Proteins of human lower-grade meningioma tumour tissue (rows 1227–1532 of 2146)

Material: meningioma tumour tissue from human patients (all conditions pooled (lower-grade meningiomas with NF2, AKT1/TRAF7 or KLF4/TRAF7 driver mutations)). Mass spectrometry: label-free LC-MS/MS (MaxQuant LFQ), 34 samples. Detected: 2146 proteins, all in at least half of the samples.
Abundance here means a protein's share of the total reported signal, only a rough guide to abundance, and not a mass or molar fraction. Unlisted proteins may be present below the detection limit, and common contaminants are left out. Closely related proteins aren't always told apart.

NIPBL, Nipped-B-like protein; 31 ppm, seen in 23 of 34
EIF3I, Eukaryotic translation initiation factor 3 subunit I; 30 ppm, seen in 27 of 34
STAT3, Signal transducer and activator of transcription 3; 30 ppm, seen in 32 of 34
CTBP1, C-terminal-binding protein 1; 30 ppm, seen in 22 of 34
TMED9, Transmembrane emp24 domain-containing protein 9; 30 ppm, seen in 30 of 34
EIF1AX/EIF1AY, Eukaryotic translation initiation factor 1A, X-chromosomal; 30 ppm, seen in 23 of 34
LUC7L2, Putative RNA-binding protein Luc7-like 2; 30 ppm, seen in 18 of 34
GATD1, Glutamine amidotransferase-like class 1 domain-containing protein 1; 30 ppm, seen in 23 of 34
CCAR2, Cell cycle and apoptosis regulator protein 2; 30 ppm, seen in 29 of 34
PLG, Plasminogen; 30 ppm, seen in 27 of 34
TUBB4A, Tubulin beta-4A chain; 30 ppm, seen in 18 of 34
A2KBC8, Anti-TeTox scFv; 30 ppm, seen in 21 of 34
SCCPDH, Saccharopine dehydrogenase-like oxidoreductase; 30 ppm, seen in 25 of 34
PAXX, Protein PAXX; 30 ppm, seen in 26 of 34
CD74, HLA class II histocompatibility antigen gamma chain; 30 ppm, seen in 23 of 34
RIDA, 2-iminobutanoate/2-iminopropanoate deaminase; 30 ppm, seen in 21 of 34
GSTM5, Glutathione S-transferase Mu 5; 30 ppm, seen in 22 of 34
PTGES2, Prostaglandin E synthase 2; 30 ppm, seen in 23 of 34
DAG1, Dystroglycan 1; 30 ppm, seen in 31 of 34
PFKP, ATP-dependent 6-phosphofructokinase, platelet type; 30 ppm, seen in 30 of 34
COX7A2, Cytochrome c oxidase subunit 7A2, mitochondrial; 29 ppm, seen in 19 of 34
ITGA6, Integrin alpha-6; 29 ppm, seen in 24 of 34
SNX12, Sorting nexin-12; 29 ppm, seen in 22 of 34
S100A8, Protein S100-A8; 29 ppm, seen in 29 of 34
DYNC1LI2, Cytoplasmic dynein 1 light intermediate chain 2; 29 ppm, seen in 29 of 34
KNG1, cDNA FLJ53075, highly similar to Kininogen-1; 29 ppm, seen in 32 of 34
PLS3, Plastin-3; 29 ppm, seen in 31 of 34
MAP1A, Microtubule-associated protein 1A; 29 ppm, seen in 33 of 34
GNG5, Guanine nucleotide-binding protein G(I)/G(S)/G(O) subunit gamma-5; 29 ppm, seen in 21 of 34
STAM, Signal transducing adapter molecule 1; 29 ppm, seen in 22 of 34
ACAA1, 3-ketoacyl-CoA thiolase, peroxisomal; 29 ppm, seen in 27 of 34
TFAM, Transcription factor A, mitochondrial; 29 ppm, seen in 26 of 34
RCN1, Reticulocalbin-1; 29 ppm, seen in 26 of 34
VAPB, Vesicle-associated membrane protein-associated protein B/C; 29 ppm, seen in 24 of 34
FIS1, Mitochondrial fission 1 protein; 29 ppm, seen in 29 of 34
UACA, Uveal autoantigen with coiled-coil domains and ankyrin repeats; 29 ppm, seen in 30 of 34
QPRT, Nicotinate-nucleotide pyrophosphorylase [carboxylating]; 29 ppm, seen in 30 of 34
MAP2K1, Dual specificity mitogen-activated protein kinase kinase 1; 29 ppm, seen in 28 of 34
PFDN1, Prefoldin subunit 1; 28 ppm, seen in 21 of 34
COPS6, COP9 signalosome complex subunit 6; 28 ppm, seen in 28 of 34
S100A4, Protein S100-A4; 28 ppm, seen in 25 of 34
SLC5A6, Sodium-dependent multivitamin transporter; 28 ppm, seen in 28 of 34
CST3, Cystatin-C; 28 ppm, seen in 24 of 34
MECP2, Methyl-CpG-binding protein 2; 28 ppm, seen in 30 of 34
HSDL2, Hydroxysteroid dehydrogenase-like protein 2; 28 ppm, seen in 27 of 34
FOCAD, Focadhesin; 28 ppm, seen in 19 of 34
SUMF2, Inactive C-alpha-formylglycine-generating enzyme 2; 28 ppm, seen in 25 of 34
CRIP1, Cysteine-rich protein 1; 28 ppm, seen in 23 of 34
PLXNC1, Plexin-C1; 28 ppm, seen in 26 of 34
AOX1, Aldehyde oxidase; 28 ppm, seen in 27 of 34
PLPP3, Phospholipid phosphatase 3; 28 ppm, seen in 25 of 34
CADM1, Cell adhesion molecule 1; 28 ppm, seen in 28 of 34
IPO7, Importin-7; 28 ppm, seen in 22 of 34
KYAT3, Kynurenine--oxoglutarate transaminase 3; 28 ppm, seen in 19 of 34
ARF6, ADP-ribosylation factor 6; 28 ppm, seen in 25 of 34
MUC19, Mucin-19; 28 ppm, seen in 17 of 34
PSAP, Prosaposin; 28 ppm, seen in 23 of 34
CD14, Monocyte differentiation antigen CD14; 27 ppm, seen in 26 of 34
SWAP70, Switch-associated protein 70; 27 ppm, seen in 25 of 34
PARVA, Alpha-parvin; 27 ppm, seen in 27 of 34
NIBAN2, Protein Niban 2; 27 ppm, seen in 28 of 34
COPZ2, Coatomer subunit zeta-2; 27 ppm, seen in 17 of 34
STAT1, Signal transducer and activator of transcription 1-alpha/beta; 27 ppm, seen in 29 of 34
PPCS, Phosphopantothenate--cysteine ligase; 27 ppm, seen in 28 of 34
MAGOH/MAGOHB, Protein mago nashi homolog; 27 ppm, seen in 27 of 34
TMED1, Transmembrane emp24 domain-containing protein 1; 27 ppm, seen in 27 of 34
HSPA4L, Heat shock 70 kDa protein 4L; 27 ppm, seen in 28 of 34
PTPN23, Tyrosine-protein phosphatase non-receptor type 23; 27 ppm, seen in 25 of 34
H6PD, GDH/6PGL endoplasmic bifunctional protein; 27 ppm, seen in 30 of 34
FKBP1A, Peptidyl-prolyl cis-trans isomerase FKBP1A; 27 ppm, seen in 23 of 34
SNRPN/SNRPB, Small nuclear ribonucleoprotein-associated protein N; 27 ppm, seen in 26 of 34
NAXD, ATP-dependent (S)-NAD(P)H-hydrate dehydratase; 27 ppm, seen in 27 of 34
SPCS2, Signal peptidase complex subunit 2; 27 ppm, seen in 24 of 34
SLC1A4, Neutral amino acid transporter A; 26 ppm, seen in 26 of 34
SLC25A24, Mitochondrial adenyl nucleotide antiporter SLC25A24; 26 ppm, seen in 28 of 34
BPNT1, 3'(2'),5'-bisphosphate nucleotidase 1; 26 ppm, seen in 25 of 34
EIF4E, Eukaryotic translation initiation factor 4E; 26 ppm, seen in 29 of 34
HM13, Signal peptide peptidase; 26 ppm, seen in 30 of 34
NCSTN, Nicastrin; 26 ppm, seen in 25 of 34
ACOT9, Acyl-coenzyme A thioesterase 9, mitochondrial; 26 ppm, seen in 27 of 34
GFUS, GDP-L-fucose synthase; 26 ppm, seen in 27 of 34
SRSF4, Serine/arginine-rich splicing factor 4; 26 ppm, seen in 21 of 34
GMPS, GMP synthase [glutamine-hydrolyzing]; 26 ppm, seen in 26 of 34
CHCHD6, MICOS complex subunit MIC25; 26 ppm, seen in 21 of 34
SNAP23, Synaptosomal-associated protein 23; 26 ppm, seen in 26 of 34
GPX8, Probable glutathione peroxidase 8; 26 ppm, seen in 22 of 34
NDUFA6, NADH dehydrogenase [ubiquinone] 1 alpha subcomplex subunit 6; 26 ppm, seen in 26 of 34
ALDH18A1, Delta-1-pyrroline-5-carboxylate synthase; 26 ppm, seen in 25 of 34
UBA6, Ubiquitin-like modifier-activating enzyme 6; 26 ppm, seen in 31 of 34
PRPF8, Pre-mRNA-processing-splicing factor 8; 26 ppm, seen in 26 of 34
HLA-DPA1, HLA class II histocompatibility antigen, DP alpha 1 chain; 26 ppm, seen in 18 of 34
GLTP, Glycolipid transfer protein; 26 ppm, seen in 25 of 34
TRAP1, Heat shock protein 75 kDa, mitochondrial; 26 ppm, seen in 28 of 34
OSTF1, Osteoclast-stimulating factor 1; 25 ppm, seen in 20 of 34
SEPTIN8, Septin-8; 25 ppm, seen in 21 of 34
NCAM1, Neural cell adhesion molecule 1; 25 ppm, seen in 30 of 34
CLTA, Clathrin light chain A; 25 ppm, seen in 25 of 34
CLEC3B, Tetranectin; 25 ppm, seen in 23 of 34
CUL1, Cullin-1; 25 ppm, seen in 17 of 34
RTN3, Reticulon-3; 25 ppm, seen in 26 of 34
GALM, Galactose mutarotase; 25 ppm, seen in 25 of 34
FMO1, Flavin-containing monooxygenase 1; 25 ppm, seen in 18 of 34
HEXA, Beta-hexosaminidase subunit alpha; 25 ppm, seen in 24 of 34
TJP2, Tight junction protein 2; 25 ppm, seen in 29 of 34
XPO7, Exportin-7; 25 ppm, seen in 25 of 34
CUL3, Cullin-3; 25 ppm, seen in 31 of 34
POFUT1, GDP-fucose protein O-fucosyltransferase 1; 25 ppm, seen in 20 of 34
SKP1, S-phase kinase-associated protein 1; 25 ppm, seen in 30 of 34
MYLK, Myosin light chain kinase, smooth muscle; 25 ppm, seen in 32 of 34
ABLIM1, Actin-binding LIM protein 1; 25 ppm, seen in 26 of 34
LAMA4, Laminin subunit alpha-4; 25 ppm, seen in 31 of 34
AMBP, Protein AMBP; 25 ppm, seen in 25 of 34
EHD4, EH domain-containing protein 4; 25 ppm, seen in 24 of 34
DNAJC13, DnaJ homolog subfamily C member 13; 24 ppm, seen in 28 of 34
DYNLL2, Dynein light chain 2, cytoplasmic; 24 ppm, seen in 19 of 34
ISOC1, Isochorismatase domain-containing protein 1; 24 ppm, seen in 26 of 34
SLK, STE20-like serine/threonine-protein kinase; 24 ppm, seen in 29 of 34
HNRNPF, Heterogeneous nuclear ribonucleoprotein F; 24 ppm, seen in 25 of 34
SMARCC2, SWI/SNF complex subunit SMARCC2; 24 ppm, seen in 28 of 34
FN3KRP, Ketosamine-3-kinase; 24 ppm, seen in 26 of 34
CAD, Multifunctional protein CAD; 24 ppm, seen in 29 of 34
EIF4A3, Eukaryotic initiation factor 4A-III; 24 ppm, seen in 25 of 34
PRKAR1A, cAMP-dependent protein kinase type I-alpha regulatory subunit; 24 ppm, seen in 27 of 34
ZYX, Zyxin; 24 ppm, seen in 24 of 34
AEBP1, Adipocyte enhancer-binding protein 1; 24 ppm, seen in 29 of 34
PSPC1, Paraspeckle component 1; 24 ppm, seen in 17 of 34
DCXR, L-xylulose reductase; 24 ppm, seen in 26 of 34
HEBP2, Heme-binding protein 2; 24 ppm, seen in 24 of 34
FLOT2, Flotillin-2; 24 ppm, seen in 32 of 34
TP53I11, Tumor protein p53-inducible protein 11; 24 ppm, seen in 30 of 34
UFM1, Ubiquitin-fold modifier 1; 24 ppm, seen in 23 of 34
SCAMP3, Secretory carrier-associated membrane protein 3; 23 ppm, seen in 25 of 34
AP1M1, AP-1 complex subunit mu-1; 23 ppm, seen in 30 of 34
NDUFA2, NADH dehydrogenase [ubiquinone] 1 alpha subcomplex subunit 2; 23 ppm, seen in 19 of 34
BCAT2, Branched-chain-amino-acid aminotransferase, mitochondrial; 23 ppm, seen in 24 of 34
TWF1, Twinfilin-1; 23 ppm, seen in 27 of 34
IGKC, Immunoglobulin kappa constant; 23 ppm, seen in 18 of 34
TOR1AIP1, Torsin-1A-interacting protein 1; 23 ppm, seen in 25 of 34
RRAS2, Ras-related protein R-Ras2; 23 ppm, seen in 25 of 34
CSNK2B, Casein kinase II subunit beta; 23 ppm, seen in 26 of 34
NDUFS4, NADH dehydrogenase [ubiquinone] iron-sulfur protein 4, mitochondrial; 23 ppm, seen in 20 of 34
CLIC3, Chloride intracellular channel protein 3; 23 ppm, seen in 22 of 34
LAMB1, Laminin subunit beta-1; 23 ppm
PFAS, Phosphoribosylformylglycinamidine synthase; 23 ppm, seen in 28 of 34
YKT6, Synaptobrevin homolog YKT6; 23 ppm, seen in 23 of 34
DHX15, ATP-dependent RNA helicase DHX15; 23 ppm, seen in 26 of 34
HNRNPUL1, Heterogeneous nuclear ribonucleoprotein U-like protein 1; 23 ppm, seen in 25 of 34
FARSB, Phenylalanine--tRNA ligase beta subunit; 23 ppm, seen in 23 of 34
TMEM33, Transmembrane protein 33; 23 ppm, seen in 24 of 34
LRRC47, Leucine-rich repeat-containing protein 47; 23 ppm, seen in 24 of 34
RAB5B, Ras-related protein Rab-5B; 23 ppm, seen in 18 of 34
PARP1, Poly [ADP-ribose] polymerase 1; 22 ppm, seen in 30 of 34
H3BND8, Ubiquitin-specific protease 7 isoform; 22 ppm, seen in 30 of 34
CAP2, Adenylyl cyclase-associated protein 2; 22 ppm, seen in 31 of 34
ROCK1, Rho-associated protein kinase 1; 22 ppm, seen in 31 of 34
GLIPR2, Golgi-associated plant pathogenesis-related protein 1; 22 ppm, seen in 28 of 34
HCLS1, Hematopoietic lineage cell-specific protein; 22 ppm, seen in 26 of 34
SNU13, NHP2-like protein 1; 22 ppm, seen in 18 of 34
PLD3, 5'-3' exonuclease PLD3; 22 ppm, seen in 24 of 34
FKBP7, Peptidyl-prolyl cis-trans isomerase FKBP7; 22 ppm, seen in 22 of 34
FKBP10, Peptidyl-prolyl cis-trans isomerase FKBP10; 22 ppm, seen in 24 of 34
PPP5C, Serine/threonine-protein phosphatase 5; 22 ppm, seen in 19 of 34
CAB39, Calcium-binding protein 39; 22 ppm, seen in 25 of 34
PECAM1, Platelet endothelial cell adhesion molecule; 22 ppm, seen in 28 of 34
STK39, STE20/SPS1-related proline-alanine-rich protein kinase; 22 ppm, seen in 29 of 34
GBE1, 1,4-alpha-glucan-branching enzyme; 22 ppm, seen in 26 of 34
SNRPG/SNRPGP15, Small nuclear ribonucleoprotein G; 22 ppm, seen in 20 of 34
LNPEP, Leucyl-cystinyl aminopeptidase; 22 ppm, seen in 25 of 34
PICALM, Phosphatidylinositol-binding clathrin assembly protein; 22 ppm, seen in 22 of 34
SDSL, Serine dehydratase-like; 21 ppm, seen in 29 of 34
RAB4A, Ras-related protein Rab-4A; 21 ppm, seen in 23 of 34
LZTFL1, Leucine zipper transcription factor-like protein 1; 21 ppm, seen in 24 of 34
STX12, Syntaxin-12; 21 ppm, seen in 28 of 34
GOLGA3, Golgin subfamily A member 3; 21 ppm, seen in 26 of 34
HMGCL, Hydroxymethylglutaryl-CoA lyase, mitochondrial; 21 ppm, seen in 28 of 34
COPS5, COP9 signalosome complex subunit 5; 21 ppm, seen in 20 of 34
TM9SF3, Transmembrane 9 superfamily member 3; 21 ppm, seen in 28 of 34
SLC16A1, Monocarboxylate transporter 1; 21 ppm, seen in 23 of 34
UBA2, SUMO-activating enzyme subunit 2; 21 ppm, seen in 23 of 34
BCL2L13, Bcl-2-like protein 13; 21 ppm, seen in 26 of 34
RPL34, Large ribosomal subunit protein eL34; 21 ppm, seen in 20 of 34
DNAJC5, DnaJ homolog subfamily C member 5; 20 ppm, seen in 29 of 34
OCIAD1, OCIA domain-containing protein 1; 20 ppm, seen in 29 of 34
RHOB, Rho-related GTP-binding protein RhoB; 20 ppm, seen in 24 of 34
ITGB5, Integrin beta-5; 20 ppm, seen in 22 of 34
DYNC1LI1, Cytoplasmic dynein 1 light intermediate chain 1; 20 ppm, seen in 21 of 34
ITIH5, Inter-alpha-trypsin inhibitor heavy chain H5; 20 ppm, seen in 26 of 34
EIF3G, Eukaryotic translation initiation factor 3 subunit G; 20 ppm, seen in 24 of 34
TUBA4A, Tubulin alpha-4A chain; 20 ppm, seen in 22 of 34
NENF, Neudesin; 20 ppm, seen in 22 of 34
NDUFS8, NADH dehydrogenase [ubiquinone] iron-sulfur protein 8, mitochondrial; 20 ppm, seen in 24 of 34
H1-10, Histone H1.10; 20 ppm, seen in 27 of 34
SCRN2, Secernin-2; 20 ppm, seen in 21 of 34
ITPR3, Inositol 1,4,5-trisphosphate-gated calcium channel ITPR3; 20 ppm, seen in 24 of 34
ETF1, Eukaryotic peptide chain release factor subunit 1; 20 ppm, seen in 26 of 34
ALDH1L1, Cytosolic 10-formyltetrahydrofolate dehydrogenase; 20 ppm, seen in 30 of 34
ACSL3, Fatty acid CoA ligase Acsl3; 20 ppm, seen in 27 of 34
PKP2, Plakophilin-2; 20 ppm, seen in 26 of 34
M6PR, Cation-dependent mannose-6-phosphate receptor; 19 ppm, seen in 23 of 34
PITHD1, PITH domain-containing protein 1; 19 ppm, seen in 24 of 34
TMEM245, Transmembrane protein 245; 19 ppm, seen in 32 of 34
PLEKHA6, Pleckstrin homology domain-containing family A member 6; 19 ppm, seen in 30 of 34
PTPN11, Tyrosine-protein phosphatase non-receptor type 11; 19 ppm, seen in 23 of 34
NDUFB6, NADH dehydrogenase [ubiquinone] 1 beta subcomplex subunit 6; 19 ppm, seen in 22 of 34
WDR44, WD repeat-containing protein 44; 19 ppm, seen in 26 of 34
EIF3E, Eukaryotic translation initiation factor 3 subunit E; 19 ppm, seen in 29 of 34
TNS1, Tensin-1; 19 ppm, seen in 29 of 34
SF3B2, Splicing factor 3B subunit 2; 19 ppm, seen in 21 of 34
RPL37A, Large ribosomal subunit protein eL43; 19 ppm, seen in 23 of 34
CPT1A, Carnitine O-palmitoyltransferase 1, liver isoform; 19 ppm, seen in 28 of 34
POR, NADPH--cytochrome P450 reductase; 19 ppm, seen in 24 of 34
ENDOD1, Endonuclease domain-containing 1 protein; 19 ppm, seen in 25 of 34
MPDU1, Mannose-P-dolichol utilization defect 1 protein; 19 ppm, seen in 22 of 34
COX6B1, Cytochrome c oxidase subunit 6B1; 19 ppm, seen in 27 of 34
ACYP1, Acylphosphatase-1; 19 ppm, seen in 22 of 34
GOLGB1, Golgin subfamily B member 1; 19 ppm, seen in 26 of 34
RAB31, Ras-related protein Rab-31; 19 ppm, seen in 23 of 34
CPT2, Carnitine O-palmitoyltransferase 2, mitochondrial; 19 ppm, seen in 22 of 34
TMX1, Thioredoxin-related transmembrane protein 1; 19 ppm, seen in 23 of 34
PON2, Serum paraoxonase/arylesterase 2; 19 ppm, seen in 22 of 34
DDX19B, ATP-dependent RNA helicase DDX19B; 19 ppm, seen in 25 of 34
EIF6, Eukaryotic translation initiation factor 6; 19 ppm, seen in 24 of 34
KDSR, 3-ketodihydrosphingosine reductase; 19 ppm, seen in 21 of 34
NEK9, Serine/threonine-protein kinase Nek9; 19 ppm, seen in 23 of 34
SNCA, Alpha-synuclein; 19 ppm, seen in 27 of 34
EMC1, ER membrane protein complex subunit 1; 18 ppm, seen in 27 of 34
NUDCD2, NudC domain-containing protein 2; 18 ppm, seen in 27 of 34
SEC61A1/SEC61A2, Protein transport protein Sec61 subunit alpha isoform 1; 18 ppm, seen in 27 of 34
APPL1, DCC-interacting protein 13-alpha; 18 ppm, seen in 25 of 34
MOGS, Mannosyl-oligosaccharide glucosidase; 18 ppm, seen in 29 of 34
MMGT1, ER membrane protein complex subunit 5; 18 ppm, seen in 19 of 34
ADK, Adenosine kinase; 18 ppm, seen in 21 of 34
UROD, Uroporphyrinogen decarboxylase; 18 ppm, seen in 23 of 34
MRC1, Macrophage mannose receptor 1; 18 ppm, seen in 29 of 34
CYP1B1, Cytochrome P450 1B1; 18 ppm, seen in 23 of 34
DNM1, Dynamin-1; 18 ppm, seen in 33 of 34
PARP4, Protein mono-ADP-ribosyltransferase PARP4; 18 ppm, seen in 27 of 34
TXNRD1, Thioredoxin reductase 1, cytoplasmic; 18 ppm, seen in 26 of 34
SCFD1, Sec1 family domain-containing protein 1; 18 ppm, seen in 21 of 34
SUGT1, Protein SGT1 homolog; 18 ppm, seen in 23 of 34
MARS1, Methionine--tRNA ligase, cytoplasmic; 18 ppm, seen in 23 of 34
NECTIN2, Nectin-2; 18 ppm, seen in 21 of 34
ITIH4, Inter-alpha-trypsin inhibitor heavy chain H4; 18 ppm, seen in 31 of 34
ANP32E, Acidic leucine-rich nuclear phosphoprotein 32 family member E; 18 ppm, seen in 17 of 34
ENO2, Gamma-enolase; 17 ppm, seen in 30 of 34
ND4, NADH-ubiquinone oxidoreductase chain 4; 17 ppm, seen in 29 of 34
IL18, Interleukin-18; 17 ppm, seen in 22 of 34
PPFIBP1, Liprin-beta-1; 17 ppm, seen in 25 of 34
LIMS1, LIM and senescent cell antigen-like-containing domain protein 1; 17 ppm, seen in 19 of 34
LSM4, U6 snRNA-associated Sm-like protein LSm4; 17 ppm, seen in 19 of 34
TFRC, Transferrin receptor protein 1; 17 ppm, seen in 26 of 34
ANKFY1, Rabankyrin-5; 17 ppm, seen in 22 of 34
BZW1, eIF5-mimic protein 2; 17 ppm, seen in 23 of 34
LSM6, U6 snRNA-associated Sm-like protein LSm6; 17 ppm, seen in 18 of 34
FMNL2, Formin-like protein 2; 17 ppm, seen in 28 of 34
PGM3, Phosphoacetylglucosamine mutase; 17 ppm, seen in 19 of 34
MYO1D, Unconventional myosin-Id; 17 ppm, seen in 17 of 34
DPY19L1, Protein C-mannosyl-transferase DPY19L1; 17 ppm, seen in 22 of 34
ATP6V1B2, V-type proton ATPase subunit B, brain isoform; 17 ppm, seen in 33 of 34
DDX6, Probable ATP-dependent RNA helicase DDX6; 17 ppm, seen in 25 of 34
GNPDA2, Glucosamine-6-phosphate deaminase 2; 17 ppm, seen in 24 of 34
SORBS1, Sorbin and SH3 domain-containing protein 1; 17 ppm, seen in 25 of 34
PREP, Prolyl endopeptidase; 17 ppm, seen in 19 of 34
SGTA, Small glutamine-rich tetratricopeptide repeat-containing protein alpha; 16 ppm, seen in 20 of 34
PYCARD, Apoptosis-associated speck-like protein containing a CARD; 16 ppm, seen in 22 of 34
DERA, Deoxyribose-phosphate aldolase; 16 ppm, seen in 21 of 34
B7Z539, cDNA FLJ56954, highly similar to Inter-alpha-trypsin inhibitor heavy chain H1; 16 ppm, seen in 23 of 34
LRBA, Lipopolysaccharide-responsive and beige-like anchor protein; 16 ppm, seen in 27 of 34
RCSD1, CapZ-interacting protein; 16 ppm, seen in 23 of 34
DNAJA2, DnaJ homolog subfamily A member 2; 16 ppm, seen in 27 of 34
ATP6V1E1, V-type proton ATPase subunit E 1; 16 ppm, seen in 26 of 34
TP53BP1, TP53-binding protein 1; 16 ppm, seen in 26 of 34
PMVK, Phosphomevalonate kinase; 16 ppm, seen in 18 of 34
ARL8A, ADP-ribosylation factor-like protein 8A; 16 ppm, seen in 24 of 34
GATM, Glycine amidinotransferase, mitochondrial; 16 ppm, seen in 25 of 34
PDCD10, Programmed cell death protein 10; 16 ppm, seen in 20 of 34
AIMP2, Aminoacyl tRNA synthase complex-interacting multifunctional protein 2; 16 ppm, seen in 25 of 34
NDUFS7, NADH dehydrogenase [ubiquinone] iron-sulfur protein 7, mitochondrial; 16 ppm, seen in 23 of 34
TOMM70, Mitochondrial import receptor subunit TOM70; 16 ppm, seen in 24 of 34
VPS13A, Intermembrane lipid transfer protein VPS13A; 16 ppm, seen in 24 of 34
FAM3C, Protein FAM3C; 16 ppm, seen in 29 of 34
GHITM, Growth hormone-inducible transmembrane protein; 16 ppm, seen in 28 of 34
PCCB, Propionyl-CoA carboxylase beta chain, mitochondrial; 16 ppm, seen in 29 of 34
HSD17B8, (3R)-3-hydroxyacyl-CoA dehydrogenase; 16 ppm, seen in 22 of 34
TARDBP, TAR DNA-binding protein 43; 16 ppm, seen in 26 of 34
LRRC59, Leucine-rich repeat-containing protein 59; 16 ppm, seen in 22 of 34
CLDN11, Claudin-11; 15 ppm, seen in 19 of 34
PPP1R7, Protein phosphatase 1 regulatory subunit 7; 15 ppm, seen in 25 of 34
VBP1, Prefoldin subunit 3; 15 ppm, seen in 21 of 34
TKFC, Triokinase/FMN cyclase; 15 ppm, seen in 21 of 34
MTX2, Metaxin-2; 15 ppm, seen in 18 of 34
ABCE1, ATP-binding cassette sub-family E member 1; 15 ppm, seen in 25 of 34
SLC25A13, Electrogenic aspartate/glutamate antiporter SLC25A13, mitochondrial; 15 ppm, seen in 22 of 34
EIF2S2, Eukaryotic translation initiation factor 2 subunit 2; 15 ppm, seen in 20 of 34
SERPINB9, Serpin B9; 15 ppm, seen in 22 of 34
RAB13, Ras-related protein Rab-13; 15 ppm, seen in 22 of 34
RAB34, Ras-related protein Rab-34; 15 ppm, seen in 22 of 34
LYPLAL1, Lysophospholipase-like protein 1; 15 ppm, seen in 24 of 34
NDUFA11, NADH dehydrogenase [ubiquinone] 1 alpha subcomplex subunit 11; 15 ppm, seen in 25 of 34
MACF1, Microtubule-actin cross-linking factor 1, isoforms 1/2/3/4/5; 15 ppm, seen in 31 of 34
ACT, Actin-like protein; 15 ppm, seen in 19 of 34
NHERF1, Na(+)/H(+) exchange regulatory cofactor NHE-RF1; 15 ppm, seen in 23 of 34
PEPD, Xaa-Pro dipeptidase; 15 ppm, seen in 19 of 34
CASK, Peripheral plasma membrane protein CASK; 15 ppm, seen in 23 of 34
DNAJC3, DnaJ homolog subfamily C member 3; 15 ppm, seen in 24 of 34
DNAJB1, DnaJ homolog subfamily B member 1; 15 ppm, seen in 20 of 34